**P42-1 (Putative NADH-dependent hydroxypyruvate reductase), Glycine max**

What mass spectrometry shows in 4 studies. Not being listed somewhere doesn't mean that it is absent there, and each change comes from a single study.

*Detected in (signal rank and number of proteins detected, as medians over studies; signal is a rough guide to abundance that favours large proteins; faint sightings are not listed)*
- leaf (Glycine max with Tetranychus urticae) — #72 of 840 (1 study)
- leaf — #230 of 1800 (4 studies, 89 to 460)

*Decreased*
- leaves of soybean plants (Glycine max); Tetranychus urticae infestation (21 days) vs not infested: 2-fold (n=3)